## Whole-cell proteome of wild-type Escherichia coli MG1655 in LB (rows 1–243 of 1707)

Wild-type E. coli K-12 MG1655 was grown in LB at 37 °C and harvested in logarithmic phase at an optical density near 1. Whole-cell protein was measured by data-independent label-free mass spectrometry. These cells served as the reference strain for mutants lacking the DnaK/DnaJ chaperone system and the Lon protease.

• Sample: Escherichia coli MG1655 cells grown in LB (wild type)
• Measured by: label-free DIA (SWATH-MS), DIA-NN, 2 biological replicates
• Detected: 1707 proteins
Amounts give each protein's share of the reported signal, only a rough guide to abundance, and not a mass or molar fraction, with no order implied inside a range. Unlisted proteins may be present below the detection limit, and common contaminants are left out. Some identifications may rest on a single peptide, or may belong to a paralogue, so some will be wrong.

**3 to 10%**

| gene | protein name |
| --- | --- |
| rplL | Large ribosomal subunit protein bL12 |
| tnaA | Tryptophanase |
| tufA/tufB | Elongation factor Tu 1 |

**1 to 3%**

| gene | protein name |
| --- | --- |
| acpP | Acyl carrier protein |
| cspC | Cold shock-like protein CspC |
| gapA | Glyceraldehyde-3-phosphate dehydrogenase A |
| grcA | Autonomous glycyl radical cofactor |
| hupA | DNA-binding protein HU-alpha |
| ompA | Outer membrane protein A |
| pflB/tdcE | Formate acetyltransferase 1 |
| rplA | Large ribosomal subunit protein uL1 |
| rplJ | Large ribosomal subunit protein uL10 |
| rplU | Large ribosomal subunit protein bL21 |
| rpsJ | Small ribosomal subunit protein uS10 |

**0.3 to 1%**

| gene | name |
| --- | --- |
| aceE | Pyruvate dehydrogenase E1 component |
| aspA | Aspartate ammonia-lyase |
| atpA | ATP synthase subunit alpha |
| crr | PTS system glucose-specific EIIA component |
| cspE | Cold shock-like protein CspE |
| eno | Enolase |
| fbaA | Fructose-bisphosphate aldolase class 2 |
| fusA | Elongation factor G |
| gatB | PTS system galactitol-specific EIIB component |
| gatY | D-tagatose-1,6-bisphosphate aldolase subunit GatY |
| groEL | Chaperonin GroEL |
| groES | Co-chaperonin GroES |
| hns | DNA-binding protein H-NS |
| hupB | DNA-binding protein HU-beta |
| lpp | Major outer membrane lipoprotein Lpp |
| lysS/lysU | Lysine--tRNA ligase |
| mdh | Malate dehydrogenase |
| pgk | Phosphoglycerate kinase |
| ppa | Inorganic pyrophosphatase |
| ridA | 2-iminobutanoate/2-iminopropanoate deaminase |
| rplB | Large ribosomal subunit protein uL2 |
| rplC | Large ribosomal subunit protein uL3 |
| rplD | Large ribosomal subunit protein uL4 |
| rplE | Large ribosomal subunit protein uL5 |
| rplF | Large ribosomal subunit protein uL6 |
| rplI | Large ribosomal subunit protein bL9 |
| rplK | Large ribosomal subunit protein uL11 |
| rplN | Large ribosomal subunit protein uL14 |
| rplO | Large ribosomal subunit protein uL15 |
| rplP | Large ribosomal subunit protein uL16 |
| rplQ | Large ribosomal subunit protein bL17 |
| rplR | Large ribosomal subunit protein uL18 |
| rplS | Large ribosomal subunit protein bL19 |
| rplT | Large ribosomal subunit protein bL20 |
| rplV | Large ribosomal subunit protein uL22 |
| rplX | Large ribosomal subunit protein uL24 |
| rplY | Large ribosomal subunit protein bL25 |
| rpmD | Large ribosomal subunit protein uL30 |
| rpmG | Large ribosomal subunit protein bL33 |
| rpsA | Small ribosomal subunit protein bS1 |
| rpsB | Small ribosomal subunit protein uS2 |
| rpsC | Small ribosomal subunit protein uS3 |
| rpsD | Small ribosomal subunit protein uS4 |
| rpsE | Small ribosomal subunit protein uS5 |
| rpsF | Small ribosomal subunit protein bS6 |
| rpsG | Small ribosomal subunit protein uS7 |
| rpsH | Small ribosomal subunit protein uS8 |
| rpsI | Small ribosomal subunit protein uS9 |
| rpsK | Small ribosomal subunit protein uS11 |
| rpsL | Small ribosomal subunit protein uS12 |
| rpsM | Small ribosomal subunit protein uS13 |
| rpsN | Small ribosomal subunit protein uS14 |
| rpsO | Small ribosomal subunit protein uS15 |
| rpsP | Small ribosomal subunit protein bS16 |
| rpsQ | Small ribosomal subunit protein uS17 |
| rpsR | Small ribosomal subunit protein bS18 |
| rpsS | Small ribosomal subunit protein uS19 |
| rpsT | Small ribosomal subunit protein bS20 |
| rpsU | Small ribosomal subunit protein bS21 |
| sodB | Superoxide dismutase [Fe] |
| tig | Trigger factor |
| tsf | Elongation factor Ts |

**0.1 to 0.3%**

| gene | protein |
| --- | --- |
| accB | Biotin carboxyl carrier protein of acetyl-CoA carboxylase |
| aceA | Isocitrate lyase |
| aceF | Dihydrolipoyllysine-residue acetyltransferase component of pyruvate dehydrogenase complex |
| ackA | Acetate kinase |
| adhE | Bifunctional aldehyde-alcohol dehydrogenase AdhE |
| adk | Adenylate kinase |
| ahpC | Alkyl hydroperoxide reductase C |
| ansB | L-asparaginase 2 |
| asnS | Asparagine--tRNA ligase |
| atpD | ATP synthase subunit beta |
| atpF | ATP synthase subunit b |
| bamA | Outer membrane protein assembly factor BamA |
| bcp | Peroxiredoxin Bcp |
| crp | DNA-binding transcriptional dual regulator CRP |
| cydA | Cytochrome bd-I ubiquinol oxidase subunit 1 |
| dapD | 2,3,4,5-tetrahydropyridine-2,6-dicarboxylate N-succinyltransferase |
| deoD | Purine nucleoside phosphorylase DeoD-type |
| dnaK | Chaperone protein DnaK |
| dps | DNA protection during starvation protein |
| dsbA | Thiol:disulfide interchange protein DsbA |
| eda | KHG/KDPG aldolase |
| fabA | 3-hydroxydecanoyl-[acyl-carrier-protein] dehydratase |
| fabB | 3-oxoacyl-[acyl-carrier-protein] synthase 1 |
| fabG | 3-oxoacyl-[acyl-carrier-protein] reductase FabG |
| fabI | Enoyl-[acyl-carrier-protein] reductase [NADH] FabI |
| frdB | Fumarate reductase iron-sulfur subunit |
| ftnA | Bacterial non-heme ferritin |
| galU | UTP--glucose-1-phosphate uridylyltransferase |
| gatA | PTS system galactitol-specific EIIA component |
| gatC | PTS system galactitol-specific EIIC component |
| gatZ/kbaZ | D-tagatose-1,6-bisphosphate aldolase subunit GatZ |
| gcvH | Glycine cleavage system H protein |
| glpK | Glycerol kinase |
| gltA | Citrate synthase |
| glyA | Serine hydroxymethyltransferase |
| glyS | Glycine--tRNA ligase beta subunit |
| gnd | 6-phosphogluconate dehydrogenase, decarboxylating |
| gpmA | 2,3-bisphosphoglycerate-dependent phosphoglycerate mutase |
| guaB | Inosine-5'-monophosphate dehydrogenase |
| hdeA | Acid stress chaperone HdeA |
| hdeB | Acid stress chaperone HdeB |
| htpG | Chaperone protein HtpG |
| icd | Isocitrate dehydrogenase [NADP] |
| ihfA | Integration host factor subunit alpha |
| infB | Translation initiation factor IF-2 |
| katG | Catalase-peroxidase |
| lpdA | Dihydrolipoyl dehydrogenase |
| lysU | Lysine--tRNA ligase, heat inducible |
| malE | Maltose/maltodextrin-binding periplasmic protein |
| malP | Maltodextrin phosphorylase |
| manX | PTS system mannose-specific EIIAB component |
| maoP | Macrodomain Ori protein |
| mglB | D-galactose/methyl-galactoside binding periplasmic protein MglB |
| minD | Septum site-determining protein MinD |
| narG | Respiratory nitrate reductase 1 alpha chain |
| ndk | Nucleoside diphosphate kinase |
| ompC | Outer membrane porin C |
| ompW | Outer membrane protein W |
| oppA | Periplasmic oligopeptide-binding protein OppA |
| osmE | Osmotically-inducible putative lipoprotein OsmE |
| pal | Peptidoglycan-associated lipoprotein |
| pckA | Phosphoenolpyruvate carboxykinase (ATP) |
| pgi | Glucose-6-phosphate isomerase |
| prs | Ribose-phosphate pyrophosphokinase |
| pta | Phosphate acetyltransferase |
| ptsI | Phosphoenolpyruvate-protein phosphotransferase |
| purA | Adenylosuccinate synthetase |
| pykA | Pyruvate kinase II |
| pykF | Pyruvate kinase I |
| rbsB | Ribose import binding protein RbsB |
| rpiA | Ribose-5-phosphate isomerase A |
| rplM | Large ribosomal subunit protein uL13 |
| rpmA | Large ribosomal subunit protein bL27 |
| rpmB | Large ribosomal subunit protein bL28 |
| rpmC | Large ribosomal subunit protein uL29 |
| rpmE | Large ribosomal subunit protein bL31 |
| rpmF | Large ribosomal subunit protein bL32 |
| rpmH | Large ribosomal subunit protein bL34 |
| rpoA | DNA-directed RNA polymerase subunit alpha |
| rpoB | DNA-directed RNA polymerase subunit beta |
| rpoC | DNA-directed RNA polymerase subunit beta' |
| secB | Protein-export protein SecB |
| skp | Chaperone protein Skp |
| slyB | Outer membrane lipoprotein SlyB |
| sucB | Dihydrolipoyllysine-residue succinyltransferase component of 2-oxoglutarate dehydrogenase complex |
| sucD | Succinate--CoA ligase [ADP-forming] subunit alpha |
| talB | Transaldolase B |
| tktA | Transketolase 1 |
| tpiA | Triosephosphate isomerase |
| tpx | Thiol peroxidase |
| treB | PTS system trehalose-specific EIIBC component |
| trxA | Thioredoxin 1 |
| upp | Uracil phosphoribosyltransferase |
| wrbA | NAD(P)H dehydrogenase (quinone) |
| yajC | Sec translocon accessory complex subunit YajC |
| ydfZ | Putative selenoprotein YdfZ |
| yfcZ | UPF0381 protein YfcZ |

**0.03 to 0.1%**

| gene | description |
| --- | --- |
| accD | Acetyl-coenzyme A carboxylase carboxyl transferase subunit beta |
| acnB | Aconitate hydratase B |
| aldA | Lactaldehyde dehydrogenase |
| arcA | Aerobic respiration control protein ArcA |
| aspC | Aspartate aminotransferase |
| aspS | Aspartate--tRNA ligase |
| cspA | Cold shock protein CspA |
| cspG/cspA | Cold shock-like protein CspG |
| cysK | Cysteine synthase A |
| dapA | 4-hydroxy-tetrahydrodipicolinate synthase |
| degP | Periplasmic serine endoprotease DegP |
| efp | Elongation factor P |
| elbB | Glyoxalase ElbB |
| ettA | Energy-dependent translational throttle protein EttA |
| fabD | Malonyl CoA-acyl carrier protein transacylase |
| fabF | 3-oxoacyl-[acyl-carrier-protein] synthase 2 |
| fklB | FKBP-type 22 kDa peptidyl-prolyl cis-trans isomerase |
| fkpA | FKBP-type peptidyl-prolyl cis-trans isomerase FkpA |
| flu | Antigen 43 |
| frdA | Fumarate reductase flavoprotein subunit |
| fumA | Fumarate hydratase class I, aerobic |
| gatD | Galactitol 1-phosphate 5-dehydrogenase |
| gcvP | Glycine dehydrogenase (decarboxylating) |
| gcvT | Aminomethyltransferase |
| glnA | Glutamine synthetase |
| glpQ | Glycerophosphodiester phosphodiesterase, periplasmic |
| gmhA | Phosphoheptose isomerase |
| gpmI | 2,3-bisphosphoglycerate-independent phosphoglycerate mutase |
| gpt | Xanthine-guanine phosphoribosyltransferase |
| grpE | Protein GrpE |
| guaA | GMP synthase [glutamine-hydrolyzing] |
| gyrA | DNA gyrase subunit A |
| hemL | Glutamate-1-semialdehyde 2,1-aminomutase |
| hslU | ATP-dependent protease ATPase subunit HslU |
| hybC | Hydrogenase-2 large chain |
| infA | Translation initiation factor IF-1 |
| infC | Translation initiation factor IF-3 |
| iscS | Cysteine desulfurase IscS |
| kbl | 2-amino-3-ketobutyrate coenzyme A ligase |
| kbp | Potassium binding protein Kbp |
| kdsA | 2-dehydro-3-deoxyphosphooctonate aldolase |
| malM | Maltose operon periplasmic protein |
| metK | S-adenosylmethionine synthase |
| nagE | PTS system N-acetylglucosamine-specific EIICBA component |
| nanA | N-acetylneuraminate lyase |
| osmC | Peroxiredoxin OsmC |
| osmY | Osmotically-inducible protein Y |
| pepD | Cytosol non-specific dipeptidase |
| pheT | Phenylalanine--tRNA ligase beta subunit |
| pnp | Polyribonucleotide nucleotidyltransferase |
| potD | Spermidine/putrescine-binding periplasmic protein |
| ppiB | Peptidyl-prolyl cis-trans isomerase B |
| ptsH | Phosphocarrier protein HPr |
| pyrG | CTP synthase |
| recA | Protein RecA |
| rho | Transcription termination factor Rho |
| rplW | Large ribosomal subunit protein uL23 |
| rpmJ | Large ribosomal subunit protein bL36A |
| serS | Serine--tRNA ligase |
| slp | Outer membrane protein Slp |
| sodA | Superoxide dismutase [Mn] |
| srlD | Sorbitol-6-phosphate 2-dehydrogenase |
| sucA | 2-oxoglutarate dehydrogenase E1 component |
| sucC | Succinate--CoA ligase [ADP-forming] subunit beta |
| thrS | Threonine--tRNA ligase |
| treC | Trehalose-6-phosphate hydrolase |
| yajQ | Nucleotide-binding protein YajQ |
| yfbU | UPF0304 protein YfbU |
| ygiW | Protein YgiW |
| yqjD | Uncharacterized protein YqjD |

Tryptophanase ranks first, which is typical of E. coli in LB, where amino acids are the main carbon source once the sugars run out. Pyruvate formate-lyase and its glycyl radical cofactor GrcA are also near the top, suggesting some oxygen limitation at this cell density. The chaperonin GroEL and co-chaperonin GroES are among the most abundant proteins.